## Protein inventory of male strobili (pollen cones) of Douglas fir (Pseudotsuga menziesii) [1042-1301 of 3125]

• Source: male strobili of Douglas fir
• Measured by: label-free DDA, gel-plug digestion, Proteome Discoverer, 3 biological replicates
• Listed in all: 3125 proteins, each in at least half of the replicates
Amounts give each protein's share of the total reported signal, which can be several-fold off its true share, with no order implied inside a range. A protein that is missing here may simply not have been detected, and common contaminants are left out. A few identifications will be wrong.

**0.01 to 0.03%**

| Id | Name |
| --- | --- |
| PSME_00000044-RA | protein argonaute 1-like isoform X1 |
| PSME_00000046-RA | sucrose synthase 2 |
| PSME_00000104-RA | glutamate decarboxylase 1 |
| PSME_00000147-RA | aldo-keto reductase family 4 member C9 |
| PSME_00000179-RA | ADP-ribosylation factor GTPase-activating protein AGD7 |
| PSME_00000265-RA | xylose isomerase |
| PSME_00000267-RA | xylose isomerase |
| PSME_00000323-RA |  |
| PSME_00000380-RA | histone H2B-like |
| PSME_00000549-RA | proline iminopeptidase |
| PSME_00000557-RA | vacuolar-processing enzyme |
| PSME_00000622-RA | Mitochondrial glycoprotein family protein, putative isoform 1 |
| PSME_00000657-RA | Xyloglucan endotransglucosylase/hydrolase protein A precursor, putative |
| PSME_00000862-RA | glutathione S-transferase L3-like isoform X1 |
| PSME_00001074-RA | alcohol dehydrogenase 1-like |
| PSME_00001282-RA | ZCN9 protein |
| PSME_00001293-RA | protein FLX-like 2 |
| PSME_00001299-RA | tetraspanin-8 |
| PSME_00001416-RA | sulfite oxidase-like isoform X2 |
| PSME_00001438-RA | proteasome subunit beta type-2-B |
| PSME_00001524-RA | serine/threonine-protein phosphatase 6 regulatory subunit 3 isoform X3 |
| PSME_00001540-RA | adenylosuccinate synthetase, chloroplastic-like |
| PSME_00001542-RA | ADP-glucose phosphorylase |
| PSME_00001836-RA | serine/threonine-protein kinase TNNI3K-like |
| PSME_00001906-RA | 2-oxoacid-dependent dioxygenase |
| PSME_00001916-RA | thiol protease aleurain-like |
| PSME_00001975-RA | catalase isozyme 1-like |
| PSME_00002377-RA |  |
| PSME_00002423-RA | ribosome-recycling factor, chloroplastic isoform X1 |
| PSME_00002449-RA | 60S ribosomal protein L7-2 |
| PSME_00002559-RA | heat shock protein 83 |
| PSME_00002622-RA | dnaJ homolog subfamily B member 4-like |
| PSME_00003150-RA | 60S ribosomal protein L4 |
| PSME_00003738-RA | ATP-dependent zinc metalloprotease FTSH 2 |
| PSME_00004113-RA | 4-hydroxy-tetrahydrodipicolinate reductase 2, chloroplastic |
| PSME_00004877-RA | GDSL esterase/lipase 2-like |
| PSME_00005067-RA | target of Myb protein 1 |
| PSME_00005278-RA | Ferritin 4 isoform 1 |
| PSME_00005334-RA | actin |
| PSME_00005640-RA | glutathione peroxidase, putative |
| PSME_00005757-RA | 3-ketoacyl-CoA reductase 1 isoform 1 |
| PSME_00005834-RA | translocase of chloroplast 34, chloroplastic |
| PSME_00005898-RA | probable prolyl 4-hydroxylase 6 |
| PSME_00005982-RA | peroxygenase 1 |
| PSME_00005983-RA | caleosin isoform X1 |
| PSME_00006079-RA | CBS domain-containing protein CBSX3, mitochondrial-like |
| PSME_00006155-RA | probable Xaa-Pro aminopeptidase P |
| PSME_00006540-RA | MICOS complex subunit Mic10 |
| PSME_00007301-RA | 60S ribosomal protein L35a-3-like |
| PSME_00007365-RA | Coatomer subunit delta |
| PSME_00007391-RA | gamma carbonic anhydrase-like 1, mitochondrial |
| PSME_00007528-RA | universal stress protein A-like protein |
| PSME_00007812-RA | eukaryotic translation initiation factor 3 subunit C |
| PSME_00008062-RA | actin-depolymerizing factor 7-like |
| PSME_00008135-RA | elongation factor Tu, mitochondrial-like isoform X1 |
| PSME_00008213-RA | histone H2A.1 |
| PSME_00008307-RA | BAG family molecular chaperone regulator 4 isoform X1 |
| PSME_00008387-RA | beta-galactosidase 8 |
| PSME_00009106-RA | dynamin-related protein 3A |
| PSME_00009567-RA | dynamin-related protein 3A |
| PSME_00009680-RA | probable trans-2-enoyl-CoA reductase, mitochondrial |
| PSME_00009974-RA | Cyanate hydratase, putative |
| PSME_00010418-RA | Carbonic anhydrase 2, CA2 isoform 1 |
| PSME_00010871-RA | 2,3-bisphosphoglycerate-independent phosphoglycerate mutase, putative |
| PSME_00010876-RA | probable prolyl 4-hydroxylase 4 |
| PSME_00010906-RA | acetolactate synthase small subunit 1, chloroplastic-like |
| PSME_00010934-RA | peptidyl-prolyl cis-trans isomerase CYP40 |
| PSME_00011165-RA | not_annotated |
| PSME_00011513-RA | polyadenylate-binding protein 2 |
| PSME_00011569-RA | ubiquitin thioesterase otubain-like |
| PSME_00011577-RA | GDSL esterase/lipase At2g04570-like |
| PSME_00011670-RA | putative clathrin assembly protein At5g35200 |
| PSME_00011674-RA | haloacid dehalogenase-like hydrolase |
| PSME_00012066-RA | dynamin-related protein 4C-like |
| PSME_00012432-RA | LOW QUALITY PROTEIN: late embryogenesis abundant protein D-34 |
| PSME_00012515-RA | LOW QUALITY PROTEIN: alpha-glucan phosphorylase, H isozyme-like |
| PSME_00012516-RA | alpha-glucan phosphorylase, H isozyme-like |
| PSME_00012649-RA | laccase-13 |
| PSME_00012675-RA | GDSL esterase/lipase At4g01130 |
| PSME_00013095-RA | 2-oxoglutarate dehydrogenase, mitochondrial |
| PSME_00013198-RA | probable inactive serine/threonine-protein kinase scy1 |
| PSME_00013602-RA | probable chalcone--flavonone isomerase 3 |
| PSME_00013697-RA | oxysterol-binding protein-related protein 3A |
| PSME_00013828-RA | beta-adaptin-like protein C |
| PSME_00013867-RA | nucleosome assembly protein family |
| PSME_00014088-RA | ATP synthase CF1 alpha subunit (chloroplast) (chloroplast) |
| PSME_00014093-RA | alpha-galactosidase isoform X1 |
| PSME_00014106-RA | chaperone protein ClpB3, chloroplastic isoform X2 |
| PSME_00014107-RA | chaperone protein ClpB3, chloroplastic |
| PSME_00014591-RA | chlorophyll a-b binding protein CP26, chloroplastic |
| PSME_00014614-RA | glutamine synthetase cytosolic isozyme |
| PSME_00014843-RA | SKP1-like protein 1A |
| PSME_00014860-RA | gamma-glutamyltranspeptidase 3 isoform X2 |
| PSME_00015002-RA | serine hydroxymethyltransferase, mitochondrial |
| PSME_00015245-RA | pentatricopeptide repeat-containing protein At4g32450, mitochondrial-like |
| PSME_00015296-RA | fasciclin-like arabinogalactan protein 10 |
| PSME_00015876-RA | peptidyl-prolyl cis-trans isomerase CYP22 |
| PSME_00015981-RA | ABC transporter F family member 1-like |
| PSME_00016293-RA | deSI-like protein At4g17486 |
| PSME_00016525-RA | galactokinase |
| PSME_00016739-RA | bifunctional protein FolD 2 |
| PSME_00016764-RA | universal stress protein A-like protein |
| PSME_00016773-RA | transcription initiation factor IIB |
| PSME_00016793-RA | T-complex protein 1 subunit alpha |
| PSME_00016794-RA | T-complex protein 1 subunit alpha |
| PSME_00017034-RA | 40S ribosomal protein S12-like |
| PSME_00017046-RA | heat shock 70 kDa protein, mitochondrial |
| PSME_00017173-RA | probable aldo-keto reductase 1 |
| PSME_00017177-RA | dynamin-related protein 3A |
| PSME_00017606-RA | probable protein phosphatase 2C 59 |
| PSME_00017628-RA | H/ACA ribonucleoprotein complex subunit 2-like protein |
| PSME_00017679-RA | protein SGT1 homolog |
| PSME_00017761-RA | 40S ribosomal protein S23 |
| PSME_00018109-RA | DEAD-box ATP-dependent RNA helicase 3, chloroplastic |
| PSME_00018767-RA | acetyl-CoA carboxylase beta subunit (chloroplast) |
| PSME_00018770-RA | ATP synthase CF1 beta chain (chloroplast) |
| PSME_00019001-RA | methionine aminopeptidase 2B-like |
| PSME_00019162-RA | probable L-ascorbate peroxidase 6, chloroplastic isoform X1 |
| PSME_00019172-RA | COBW domain-containing protein 1-like |
| PSME_00019295-RA | probable inactive receptor kinase At2g26730 |
| PSME_00019307-RA | serine hydroxymethyltransferase 4 |
| PSME_00019330-RA | reticulon-like protein B1 |
| PSME_00019335-RA | probable aspartyl aminopeptidase isoform X1 |
| PSME_00019402-RA | GDSL esterase/lipase EXL3-like |
| PSME_00019769-RA | 26S protease regulatory subunit 6A homolog A |
| PSME_00019910-RA | probable protein arginine N-methyltransferase 3 |
| PSME_00020335-RA | syntaxin-22 |
| PSME_00020650-RA | probable galactinol--sucrose galactosyltransferase 2 isoform X1 |
| PSME_00020768-RA | calcium-binding and coiled-coil domain-containing protein 1 isoform X2 |
| PSME_00020918-RA | syntaxin-61-like isoform X4 |
| PSME_00020958-RA | actin-7-like |
| PSME_00021084-RA | cysteine proteinase RD21a-like |
| PSME_00021323-RA | probable fructokinase-1 |
| PSME_00021336-RA | CF1 beta subunit of ATP synthase (chloroplast) |
| PSME_00021353-RA | probable apyrase 1 |
| PSME_00021432-RA |  |
| PSME_00021791-RA | ubiquitin fusion degradation protein 1 homolog |
| PSME_00022277-RA | 2-oxoglutarate (2OG) and Fe(II)-dependent oxygenase superfamily protei |
| PSME_00022433-RA | ubiquitin carboxyl-terminal hydrolase 14 |
| PSME_00022513-RA | pectinesterase |
| PSME_00022645-RA | probable polygalacturonase |
| PSME_00022751-RA | 60S acidic ribosomal protein P2-like |
| PSME_00023415-RA | heterogeneous nuclear ribonucleoprotein 1 |
| PSME_00023736-RA | pyruvate dehydrogenase E1 component subunit alpha, mitochondrial |
| PSME_00023998-RA | zinc ion-binding protein, putative |
| PSME_00024109-RA | ADP,ATP carrier protein 1, mitochondrial-like |
| PSME_00025265-RA | ankyrin repeat domain-containing protein 2 |
| PSME_00025544-RA | putative glucose-6-phosphate 1-epimerase |
| PSME_00025641-RA | vacuolar protein sorting-associated protein 32 homolog 2-like |
| PSME_00026005-RA | ATP-dependent 6-phosphofructokinase 3-like |
| PSME_00026047-RA | disease resistance response protein 206 |
| PSME_00026301-RA | leucine-rich repeat extensin-like protein 4 |
| PSME_00026778-RA | multiple organellar RNA editing factor 2, chloroplastic-like |
| PSME_00026916-RA | bifunctional purine biosynthesis protein, putative |
| PSME_00026925-RA | ubiquitin-conjugating enzyme E2 36-like |
| PSME_00027074-RA | glucan endo-1,3-beta-glucosidase 8-like |
| PSME_00027142-RA | aldo-keto reductase family 4 member C9 |
| PSME_00027711-RA | eukaryotic translation initiation factor 2 subunit beta isoform X1 |
| PSME_00027789-RA | syntaxin-132 |
| PSME_00027902-RA |  |
| PSME_00028035-RA | actin cytoskeleton-regulatory complex protein PAN1 |
| PSME_00028317-RA | NADH-cytochrome b5 reductase-like protein |
| PSME_00028543-RA | UPF0160 protein C694.04c |
| PSME_00028700-RA | dihydrofolate reductase-like |
| PSME_00028770-RA | probable methyltransferase PMT26 |
| PSME_00029137-RA | not_annotated |
| PSME_00029160-RA | eukaryotic translation initiation factor 1A |
| PSME_00029229-RA | Calcium-binding EF-hand family protein |
| PSME_00029244-RA | nucleolin |
| PSME_00029258-RA | grpE protein homolog, mitochondrial-like isoform X2 |
| PSME_00029563-RA | ATP synthase CF1 alpha chain (chloroplast) |
| PSME_00029621-RA | Actin 7 isoform 1 |
| PSME_00029905-RA | bifunctional aspartate aminotransferase and glutamate/aspartate-prephenate aminotransferase |
| PSME_00030831-RA | peroxisomal (S)-2-hydroxy-acid oxidase GLO1-like |
| PSME_00030912-RA | eukaryotic translation initiation factor 3 subunit F |
| PSME_00030951-RA | not_annotated |
| PSME_00031103-RA | MA3 domain-containing protein isoform 1 |
| PSME_00031168-RA | T-complex protein 1 subunit epsilon-like |
| PSME_00031559-RA | probable methyltransferase PMT21 |
| PSME_00031582-RA | target of Myb protein 1 |
| PSME_00031680-RA | delta-aminolevulinic acid dehydratase, chloroplastic isoform X1 |
| PSME_00031733-RA | cinnamoyl-CoA reductase 1 |
| PSME_00031944-RA | not_annotated |
| PSME_00032181-RA | superoxide dismutase |
| PSME_00032391-RA | exocyst complex component SEC10 |
| PSME_00032929-RA | cytosolic Fe-S cluster assembly factor NBP35 |
| PSME_00032993-RA | serine carboxypeptidase 24-like isoform X1 |
| PSME_00033311-RA | eukaryotic translation initiation factor 3 subunit K |
| PSME_00033648-RA | small nuclear ribonucleoprotein E isoform X1 |
| PSME_00033974-RA | probable UDP-arabinose 4-epimerase 2 isoform X1 |
| PSME_00034623-RA | desiccation-related protein clone PCC6-19-like |
| PSME_00034707-RA | isovaleryl-CoA dehydrogenase, mitochondrial |
| PSME_00035580-RA | NHP2-like protein 1 |
| PSME_00035616-RA | desumoylating isopeptidase 1-like |
| PSME_00035817-RA | ras GTPase-activating protein-binding protein 1 |
| PSME_00036537-RA | probable ribose-5-phosphate isomerase 3, chloroplastic |
| PSME_00036653-RA | ureidoglycolate hydrolase |
| PSME_00036809-RA | nucleoside diphosphate kinase 2, chloroplastic |
| PSME_00037307-RA | ornithine aminotransferase, mitochondrial-like |
| PSME_00037713-RA | 40S ribosomal protein S15-like |
| PSME_00037888-RA | fibrous sheath CABYR-binding protein-like isoform X2 |
| PSME_00037989-RA | serine/threonine-protein kinase SRK2E isoform X2 |
| PSME_00038222-RA | serine/threonine-protein phosphatase 5, partial |
| PSME_00038713-RA | LOW QUALITY PROTEIN: serine/threonine-protein kinase ATR-like |
| PSME_00038780-RA | ATP-dependent zinc metalloprotease FTSH 10, mitochondrial-like |
| PSME_00038947-RA | chalcone--flavonone isomerase isoform X1 |
| PSME_00038984-RA | diphosphomevalonate decarboxylase-like |
| PSME_00039185-RA | calcium-dependent protein kinase 3 |
| PSME_00039272-RA | glutathione S-transferase F10-like |
| PSME_00039708-RA |  |
| PSME_00039771-RA | eukaryotic translation initiation factor 2 subunit alpha-like |
| PSME_00042136-RA | proteasome subunit beta type-4-like |
| PSME_00042641-RA | fructose-bisphosphate aldolase 1, chloroplastic-like |
| PSME_00042741-RA | RAB GTPase B1C isoform 1 |
| PSME_00043627-RA | hypersensitive-induced response protein 4 |
| PSME_00043956-RA | Nucleic acid-binding, OB-fold-like protein |
| PSME_00043959-RA | Laccase/Diphenol oxidase family protein isoform 1 |
| PSME_00044181-RA | nitrilase-like protein 2 |
| PSME_00044223-RA | cinnamoyl-CoA reductase 1 |
| PSME_00044511-RA | UBP1-associated protein 2C |
| PSME_00044522-RA | GDSL esterase/lipase At5g62930 isoform X2 |
| PSME_00044587-RA | tetratricopeptide repeat protein 1 |
| PSME_00044840-RA | extensin-2 isoform X1 |
| PSME_00044858-RA | CBS domain-containing protein DDB_G0289609-like |
| PSME_00045008-RA | 2-methylene-furan-3-one reductase-like |
| PSME_00045047-RA | protein YLS2-like |
| PSME_00045104-RA | synaptotagmin-2 |
| PSME_00045229-RA | GDSL esterase/lipase At3g26430-like |
| PSME_00045437-RA | tubulin alpha-3 chain |
| PSME_00045501-RA | probable ribokinase isoform X1 |
| PSME_00045635-RA | 40S ribosomal protein S18 |
| PSME_00046404-RA | probable apyrase 2 isoform X2 |
| PSME_00047213-RA | cell division cycle protein 48 homolog |
| PSME_00047810-RA | 40S ribosomal protein S25, putative |
| PSME_00048781-RA | aminoacylase-1 isoform X1 |
| PSME_00048785-RA | WW domain-containing protein C11B10.08 isoform X3 |
| PSME_00048815-RA | DNA-directed RNA polymerases II, IV and V subunit 3 |
| PSME_00048866-RA | aminoacylase-1 isoform X2 |
| PSME_00049304-RA | probable leucine-rich repeat receptor-like protein kinase At1g35710 |
| PSME_00049805-RA |  |
| PSME_00050230-RA | Uncharacterized oxidoreductase |
| PSME_00050400-RA | dnaJ homolog subfamily B member 4 |
| PSME_00050402-RA | 2-methylene-furan-3-one reductase |
| PSME_00050407-RA | ribulose bisphosphate carboxylase small chain, chloroplastic-like |
| PSME_00051718-RA | oxidoreductase family protein |
| PSME_00051936-RA | IAA-amino acid hydrolase ILR1-like 6 |
| PSME_00052028-RA | phospholipase D alpha 1 |
| PSME_00052218-RA | probable polygalacturonase non-catalytic subunit JP650 |
| PSME_00052990-RA | mitochondrial import receptor subunit TOM20-like |
| PSME_00053002-RA | not_annotated |
| PSME_00053481-RA | major allergen Pru ar 1 |
| PSME_00054257-RA | dehydrin COR47-like |
| PSME_00054409-RA | Eukaryotic aspartyl protease family protein, putative isoform 4, partial |
| PSME_00055291-RA | UDP-glycosyltransferase 74E1 |
| PSME_00055512-RA | fibrous sheath CABYR-binding protein-like isoform X2 |
| PSME_00055775-RA | cytochrome P450 703A2 |
| PSME_00056101-RA | mitochondrial import inner membrane translocase subunit TIM17-2-like |
| PSME_00056370-RA | esterase/lipase/thioesterase family protein |
| PSME_00056454-RA | chlorophyll a-b binding protein of LHCII type 1-like |
| PSME_00056914-RA | zinc finger CCCH domain-containing protein 14-like |